673A pretreatment before Michael-acceptor probe labelling in human cells made senescent by induced NRAS Q61R

Cells were driven into oncogene-induced senescence by doxycycline-induced mutant NRAS Q61R for 14 days. They were pretreated with the aldehyde dehydrogenase inhibitor 673A before labelling with a 673A-based probe that carries a reactive Michael-acceptor warhead and an alkyne handle. The comparison is with probe labelling alone, so proteins that lose labelling after pretreatment are those engaged by 673A in living cells.

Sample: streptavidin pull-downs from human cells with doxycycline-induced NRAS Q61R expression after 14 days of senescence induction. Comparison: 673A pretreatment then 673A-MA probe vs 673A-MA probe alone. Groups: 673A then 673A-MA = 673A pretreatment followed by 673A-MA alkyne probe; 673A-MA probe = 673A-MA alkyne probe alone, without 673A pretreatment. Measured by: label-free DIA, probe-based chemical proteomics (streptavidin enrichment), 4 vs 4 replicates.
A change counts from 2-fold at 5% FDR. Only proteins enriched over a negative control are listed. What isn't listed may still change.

Of 8393 proteins compared, 1 was higher and 2 lower in “673A then 673A-MA” than in “673A-MA probe”.

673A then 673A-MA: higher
ACAP2 (Arf-GAP with coiled-coil, ANK repeat and PH domain-containing protein 2) [Q15057]; 2.1x, q=0.0002

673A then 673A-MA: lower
ALDH1A3 (Retinaldehyde dehydrogenase 3) [P47895]; 8.9x, q=2e-07
ALDH1B1 (Aldehyde dehydrogenase X, mitochondrial) [P30837]; 2.2x, q=2e-05

ALDH1A3 shows the strongest loss of probe capture, about ninefold, and ALDH1B1 is reduced about twofold. Almost nothing else changes, which indicates a narrow set of targets among the many proteins this reactive probe labels.